Title: LOC106595673 – Complement factor H-like, Salmo salar [A0A1S3QR20]

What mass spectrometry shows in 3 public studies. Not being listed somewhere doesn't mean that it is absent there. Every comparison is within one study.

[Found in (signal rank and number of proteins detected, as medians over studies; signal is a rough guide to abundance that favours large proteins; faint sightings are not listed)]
* blood serum [no. 10 of 440 (1 study)]
* blood plasma [no. 26 of 370 (1 study)]
* pituitary gland [no. 700 of 9400 (1 study)]
* telencephalon [no. 2700 of 9700 (1 study)]
* medulla oblongata [no. 2700 of 9100 (1 study)]
* optic tectum [no. 2900 of 9400 (1 study)]
* cerebellum [no. 3100 of 9300 (1 study)]